== Protein content of mouse spleen measured by GeLC-MS spectral counting [1-232 of 4176] ==

Spleen from healthy mice was extracted, separated by SDS-PAGE, digested in gel and analysed by LC-MS/MS, and proteins are ranked by matched spectral counts. The spleen filters blood in its red pulp, where old erythrocytes are cleared, and houses lymphocytes and other immune cells in its white pulp.

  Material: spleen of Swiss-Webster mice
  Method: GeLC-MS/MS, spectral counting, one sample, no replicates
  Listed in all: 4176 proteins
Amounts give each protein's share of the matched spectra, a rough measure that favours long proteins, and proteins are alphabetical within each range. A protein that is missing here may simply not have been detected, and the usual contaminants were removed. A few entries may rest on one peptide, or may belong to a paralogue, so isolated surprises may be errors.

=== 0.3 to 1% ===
  Actin, cytoplasmic 1 (Actb) [P60710]
  AHNAK nucleoprotein isoform 1 (Ahnak) [IPI00553798]
  Clathrin heavy chain 1 (Cltc) [Q68FD5]
  Cytoplasmic dynein 1 heavy chain 1 (Dync1h1) [Q9JHU4]
  Elongation factor 1-alpha 1 (Eef1a1) [P10126]
  Elongation factor 2 (Eef2) [P58252]
  Filamin-A (Flna) [Q8BTM8]
  Putative uncharacterized protein (Hba-a2) [IPI00110658]
  Hemoglobin subunit beta-1 (Hbb-b1) [P02088]
  Hemoglobin subunit beta-2 (Hbb-b2) [P02089]
  Heat shock protein HSP 90-beta (Hsp90ab1) [P11499]
  Ring finger protein 213 (IPI00761611)
  Ras GTPase-activating-like protein IQGAP1 (Iqgap1) [Q9JKF1]
  Microtubule-actin cross-linking factor 1 (Macf1) [IPI00229613]
  Myosin-9 (Myh9) [Q8VDD5]
  Spectrin alpha chain, erythrocyte (Spna1) [IPI00323230]
  Talin-1 (Tln1) [P26039]
  Tubulin alpha-1A chain (Tuba1a) [P68369]
  Tubulin beta-2B chain (Tubb2b) [Q9CWF2]

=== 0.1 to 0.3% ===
  A-kinase anchor protein 12 (Akap12) [Q9WTQ5]
  Ankyrin-1 (Ank1) [Q02357]
  Annexin A6 (Anxa6) [P14824]
  ATP synthase subunit alpha, mitochondrial (Atp5a1) [IPI00130280]
  ATP synthase subunit beta, mitochondrial (Atp5b) [IPI00468481]
  Dual E2 ubiquitin-conjugating enzyme/E3 ubiquitin-protein ligase BIRC6 (Birc6) [O88738]
  Complement C3 (C3) [P01027]
  Multifunctional protein CAD (Cad) [B2RQC6]
  Calreticulin (Calr) [P14211]
  Cullin-associated NEDD8-dissociated protein 1 (Cand1) [Q6ZQ38]
  Adenylyl cyclase-associated protein 1 (Cap1) [P40124]
  Carbonic anhydrase 2 (Car2) [IPI00121534]
  Chromodomain-helicase-DNA-binding protein 4 (Chd4) [Q6PDQ2]
  CCR4-NOT transcription complex subunit 1 (Cnot1) [Q6ZQ08]
  Coatomer subunit alpha (Copa) [Q8CIE6]
  Coatomer subunit beta' (Copb2) [O55029]
  Coronin-1A (Coro1a) [O89053]
  DNA damage-binding protein 1 (Ddb1) [Q3U1J4]
  Dedicator of cytokinesis protein 2 (Dock2) [Q8C3J5]
  Eukaryotic translation initiation factor 3 subunit A (Eif3a) [P23116]
  Eukaryotic initiation factor 4A-I (Eif4a1) [P60843]
  Eukaryotic translation initiation factor 4 gamma 1 (Eif4g1) [Q6NZJ6]
  Bifunctional aminoacyl-tRNA synthetase (Eprs) [IPI00339916]
  Extended synaptotagmin-1 (Fam62a) [IPI00128450]
  Fatty acid synthase (Fasn) [P19096]
  Fermitin family homolog 3 (Fermt3) [Q8K1B8]
  Fibrinogen alpha chain (Fga) [E9PV24]
  Filamin-B (Flnb) [Q80X90]
  Trifunctional purine biosynthetic protein adenosine-3 (Gart) [Q64737]
  GCN1 general control of amino-acid synthesis 1-like 1 (Gcn1l1) [IPI00457499]
  Rab GDP dissociation inhibitor beta (Gdi2) [Q61598]
  60S ribosomal protein L5 (Gm15500) [IPI00308706]
  similar to Glyceraldehyde-3-phosphate dehydrogenase (Gm3200) [IPI00271869]
  Interferon-induced very large GTPase 1 (Gvin1) [Q80SU7]
  hect (homologous to the E6-AP (UBE3A) carboxyl terminus) domain and RCC1 (CHC1)-like domain (RLD) 1 (Herc1) [IPI00676574]
  Heterogeneous nuclear ribonucleoprotein K (Hnrnpk) [P61979]
  Heterogeneous nuclear ribonucleoprotein M (Hnrnpm) [Q9D0E1]
  Heterogeneous nuclear ribonucleoprotein U (Hnrnpu) [Q8VEK3]
  Heat shock protein HSP 90-alpha (Hsp90aa1) [P07901]
  Endoplasmin (Hsp90b1) [P08113]
  Heat shock 70 kDa protein 4 (Hspa4) [Q61316]
  Endoplasmic reticulum chaperone BiP (Hspa5) [P20029]
  Heat shock cognate 71 kDa protein (Hspa8) [P63017]
  60 kDa heat shock protein, mitochondrial (Hspd1) [P63038]
  E3 ubiquitin-protein ligase HUWE1 (Huwe1) [Q7TMY8]
  Phosphatidylinositol 3,4,5-trisphosphate 5-phosphatase 1 (Inpp5d) [Q9ES52]
  Importin-5 (Ipo5) [Q8BKC5]
  Far upstream element-binding protein 2 (Khsrp) [Q3U0V1]
  Importin subunit beta-1 (Kpnb1) [P70168]
  Leucyl-tRNA synthetase, cytoplasmic (Lars) [IPI00453819]
  Delta(14)-sterol reductase LBR (Lbr) [Q3U9G9]
  Plastin-2 (Lcp1) [Q61233]
  L-lactate dehydrogenase A chain (Ldha) [P06151]
  Alpha-enolase (LOC100044223) [IPI00462072]
  Prolow-density lipoprotein receptor-related protein 1 (Lrp1) [Q91ZX7]
  Leucine-rich PPR motif-containing protein, mitochondrial (Lrpprc) [Q6PB66]
  DNA replication licensing factor MCM3 (Mcm3) [P25206]
  Midasin homolog (Mdn1) [IPI00458039]
  Moesin (Msn) [P26041]
  C-1-tetrahydrofolate synthase, cytoplasmic (Mthfd1) [Q922D8]
  Murinoglobulin-1 (Mug1) [P28665]
  Myb-binding protein 1A (Mybbp1a) [Q7TPV4]
  Myosin-11 (Myh11) [O08638]
  Nucleolin (Ncl) [P09405]
  Nucleophosmin (Npm1) [Q61937]
  Protein disulfide-isomerase A3 (Pdia3) [P27773]
  Phosphoribosylformylglycinamidine synthase (Pfas) [Q5SUR0]
  Profilin-1 (Pfn1) [P62962]
  Phosphoglycerate kinase 1 (Pgk1) [P09411]
  Pyruvate kinase isozymes M1/M2 (Pkm2) [IPI00407130]
  1-phosphatidylinositol 4,5-bisphosphate phosphodiesterase gamma-2 (Plcg2) [Q8CIH5]
  Plectin-1 (Plec1) [IPI00400215]
  Peroxiredoxin-2 (Prdx2) [Q61171]
  Polypyrimidine tract-binding protein 1 (Ptbp1) [P17225]
  Receptor-type tyrosine-protein phosphatase C (Ptprc) [P06800]
  Pregnancy zone protein (Pzp) [Q61838]
  E3 SUMO-protein ligase RanBP2 (Ranbp2) [Q9ERU9]
  Large ribosomal subunit protein uL3 (Rpl3) [P27659]
  Dolichyl-diphosphooligosaccharide--protein glycosyltransferase subunit 2 (Rpn2) [Q9DBG6]
  Deoxynucleoside triphosphate triphosphohydrolase SAMHD1 (Samhd1) [Q60710]
  ADP/ATP translocase 1 (Slc25a4) [P48962]
  Band 3 anion transport protein (Slc4a1) [P04919]
  Spectrin alpha chain, brain (Spna2) [IPI00753793]
  spectrin beta 1 (Spnb1) [IPI00131376]
  Spectrin beta chain, brain 1 (Spnb2) [IPI00121892]
  Signal transducer and activator of transcription 1 (Stat1) [P42225]
  Transferrin receptor protein 1 (Tfrc) [Q62351]
  Thrombospondin-1 (Thbs1) [P35441]
  Transketolase (Tkt) [P40142]
  Serotransferrin (Trf) [IPI00139788]
  Tubulin beta-4 chain (Tubb4) [IPI00109073]
  Ubiquitin-like modifier-activating enzyme 1 (Uba1) [Q02053]
  (E3-independent) E2 ubiquitin-conjugating enzyme UBE2O (Ube2o) [Q6ZPJ3]
  E3 ubiquitin-protein ligase UBR4 (Ubr4) [A2AN08]
  UDP-glucose:glycoprotein glucosyltransferase 1 (Ugcgl1) [IPI00762897]
  Ubiquitin carboxyl-terminal hydrolase 9X (Usp9x) [P70398]
  Valyl-tRNA synthetase (Vars) [IPI00130353]
  Vinculin (Vcl) [Q64727]
  Transitional endoplasmic reticulum ATPase (Vcp) [Q01853]
  Intermembrane lipid transfer protein VPS13C (Vps13c) [Q8BX70]
  WD repeat- and FYVE domain-containing protein 4 (Wdfy4) [E9Q2M9]
  WD repeat-containing protein 1 (Wdr1) [O88342]
  Exportin-1 (Xpo1) [Q6P5F9]

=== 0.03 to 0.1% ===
  Protein KIAA1967 homolog (2610301G19Rik) [IPI00123624]
  Alanyl-tRNA synthetase, cytoplasmic (Aars) [IPI00321308]
  ATP-citrate synthase (Acly) [Q91V92]
  Aconitate hydratase, mitochondrial (Aco2) [Q99KI0]
  Actin-related protein 3 (Actr3) [Q99JY9]
  Adenosylhomocysteinase (Ahcy) [P50247]
  Proteasome-associated protein ECM29 homolog (AI314180) [IPI00321646]
  Delta-aminolevulinic acid dehydratase (Alad) [P10518]
  Aldehyde dehydrogenase, mitochondrial (Aldh2) [P47738]
  Fructose-bisphosphate aldolase A (Aldoa) [P05064]
  AP-2 complex subunit beta (Ap2b1) [Q9DBG3]
  Acylamino-acid-releasing enzyme (Apeh) [Q8R146]
  Rho GDP-dissociation inhibitor 2 (Arhgdib) [Q61599]
  Rho guanine nucleotide exchange factor 1 (Arhgef1) [Q61210]
  Actin-related protein 2/3 complex subunit 1B (Arpc1b) [Q9WV32]
  Actin-related protein 2/3 complex subunit 2 (Arpc2) [Q9CVB6]
  Sarcoplasmic/endoplasmic reticulum calcium ATPase 3 (Atp2a3) [Q64518]
  hypothetical protein LOC269700 isoform 1 (AU042671) [IPI00762814]
  Flavin reductase (NADPH) (Blvrb) [Q923D2]
  T-complex protein 1 subunit beta (Cct2) [P80314]
  Cytosolic non-specific dipeptidase (Cndp2) [Q9D1A2]
  Coatomer subunit beta (Copb1) [Q9JIF7]
  Putative uncharacterized protein (Copg) [IPI00223437]
  Exportin-2 (Cse1l) [Q9ERK4]
  Cytoplasmic FMR1-interacting protein 2 (Cyfip2) [Q5SQX6]
  Dynactin subunit 1 (Dctn1) [O08788]
  ATP-dependent RNA helicase DHX15 (Dhx15) [O35286]
  ATP-dependent RNA helicase A (Dhx9) [O70133]
  Dipeptidyl peptidase 3 (Dpp3) [Q99KK7]
  Elongation factor 1-gamma (Eef1g) [Q9D8N0]
  EH domain-containing protein 1 (Ehd1) [Q9WVK4]
  Eukaryotic translation initiation factor 3 subunit B (Eif3b) [Q8JZQ9]
  Eukaryotic translation initiation factor 5A-1 (Eif5a) [P63242]
  Fibrinogen beta chain (Fgb) [Q8K0E8]
  Fibrinogen gamma chain (Fgg) [Q8VCM7]
  furry homolog-like isoform 1 (Fryl) [IPI00817011]
  Ferritin heavy chain (Fth1) [P09528]
  Neutral alpha-glucosidase AB (Ganab) [Q8BHN3]
  Translationally-controlled tumor protein (Gm14456) [IPI00129685]
  similar to Cofilin-1 (Cofilin, non-muscle isoform) isoform 1 (Gm6180) [IPI00409405]
  Guanine nucleotide-binding protein subunit beta-2-like 1 (Gnb2l1) [IPI00317740]
  golgi autoantigen, golgin subfamily b, macrogolgin 1 (Golgb1) [IPI00929857]
  Gelsolin (Gsn) [P13020]
  Trifunctional enzyme subunit alpha, mitochondrial (Hadha) [Q8BMS1]
  Hematopoietic lineage cell-specific protein (Hcls1) [P49710]
  Vigilin (Hdlbp) [Q8VDJ3]
  E3 ubiquitin-protein ligase HECTD1 (Hectd1) [Q69ZR2]
  Heterogeneous nuclear ribonucleoprotein A1 (Hnrnpa1) [P49312]
  Heterogeneous nuclear ribonucleoproteins A2/B1 (Hnrnpa2b1) [O88569]
  Heterogeneous nuclear ribonucleoprotein A3 (Hnrnpa3) [Q8BG05]
  Heterogeneous nuclear ribonucleoprotein F (Hnrnpf) [Q9Z2X1]
  Heterogeneous nuclear ribonucleoprotein L (Hnrnpl) [Q8R081]
  Stress-70 protein, mitochondrial (Hspa9) [P38647]
  Heat shock protein 105 kDa (Hsph1) [Q61699]
  Huntingtin (Htt) [P42859]
  Hypoxia up-regulated protein 1 (Hyou1) [Q9JKR6]
  Isoleucyl-tRNA synthetase, cytoplasmic (Iars) [IPI00225201]
  37 kDa protein (IPI00123176)
  Importin-7 (Ipo7) [Q9EPL8]
  DNA ligase 1 (Lig1) [P37913]
  similar to nuclear pore complex-associated intranuclear coiled-coil protein TPR (LOC100043998) [IPI00849505]
  Ezrin (LOC100044177) [IPI00330862]
  40S ribosomal protein SA (mCG_122533) [IPI00123604]
  DNA replication licensing factor MCM2 (Mcm2) [P97310]
  DNA replication licensing factor MCM4 (Mcm4) [P49717]
  DNA replication licensing factor MCM5 (Mcm5) [P49718]
  DNA replication licensing factor MCM6 (Mcm6) [P97311]
  DNA replication licensing factor MCM7 (Mcm7) [Q61881]
  Malate dehydrogenase, mitochondrial (Mdh2) [P08249]
  Proliferation marker protein Ki-67 (Mki67) [E9PVX6]
  Monofunctional C1-tetrahydrofolate synthase, mitochondrial (Mthfd1l) [Q3V3R1]
  Unconventional myosin-XVIIIa (Myo18a) [Q9JMH9]
  Condensin complex subunit 1 (Ncapd2) [Q8K2Z4]
  NAD(P) transhydrogenase, mitochondrial (Nnt) [Q61941]
  Nuclear mitotic apparatus protein 1 (Numa1) [E9Q7G0]
  2-oxoglutarate dehydrogenase complex component E1 (Ogdh) [Q60597]
  Protein disulfide-isomerase (P4hb) [P09103]
  Poly(rC)-binding protein 1 (Pcbp1) [P60335]
  Poly(rC)-binding protein 2 (Pcbp2) [Q61990]
  Protein disulfide-isomerase A4 (Pdia4) [P08003]
  Peptidyl-prolyl cis-trans isomerase A (Ppia) [P17742]
  Peroxiredoxin-1 (Prdx1) [P35700]
  Prolyl endopeptidase (Prep) [Q9QUR6]
  Pre-mRNA-processing-splicing factor 8 (Prpf8) [Q99PV0]
  26S proteasome non-ATPase regulatory subunit 1 (Psmd1) [Q3TXS7]
  26S proteasome non-ATPase regulatory subunit 2 (Psmd2) [Q8VDM4]
  Tyrosine-protein phosphatase non-receptor type 6 (Ptpn6) [P29351]
  Dolichyl-diphosphooligosaccharide--protein glycosyltransferase subunit 1 (Rpn1) [Q91YQ5]
  Small ribosomal subunit protein uS3 (Rps3) [P62908]
  Ribosome-binding protein 1 (Rrbp1) [Q99PL5]
  Ribonucleoside-diphosphate reductase large subunit (Rrm1) [P07742]
  Succinate dehydrogenase [ubiquinone] flavoprotein subunit, mitochondrial (Sdha) [Q8K2B3]
  Serine protease inhibitor A3K (Serpina3k) [P07759]
  ADP/ATP translocase 2 (Slc25a5) [P51881]
  Structural maintenance of chromosomes protein 2 (Smc2) [Q8CG48]
  Structural maintenance of chromosomes protein 4 (Smc4) [Q8CG47]
  Structural maintenance of chromosomes flexible hinge domain-containing protein 1 (Smchd1) [Q6P5D8]
  U5 small nuclear ribonucleoprotein 200 kDa helicase (Snrnp200) [Q6P4T2]
  Antigen peptide transporter 2 (Tap2) [P36371]
  Tripeptidyl-peptidase 2 (Tpp2) [Q64514]
  Transcription intermediary factor 1-beta (Trim28) [Q62318]
  Transformation/transcription domain-associated protein (Trrap) [Q80YV3]
  Tubulin beta-5 chain (Tubb5) [P99024]
  Regulator of nonsense transcripts 1 (Upf1) [Q9EPU0]
  Ubiquitin carboxyl-terminal hydrolase 24 (Usp24) [B1AY13]
  Ubiquitin carboxyl-terminal hydrolase 7 (Usp7) [Q6A4J8]
  von Willebrand factor (Vwf) [Q8CIZ8]
  Exportin-7 (Xpo7) [Q9EPK7]
  14-3-3 protein epsilon (Ywhae) [P62259]
  14-3-3 protein zeta/delta (Ywhaz) [P63101]

Red pulp erythrocytes contribute hemoglobin, erythrocyte spectrin, ankyrin-1 and the band 3 anion exchanger. Leukocyte proteins such as CD45 (Ptprc), L-plastin, WDFY4 and DOCK10 mark the immune compartment. Very long proteins such as dynein heavy chain and RNF213 rank high partly because spectral counting favours them.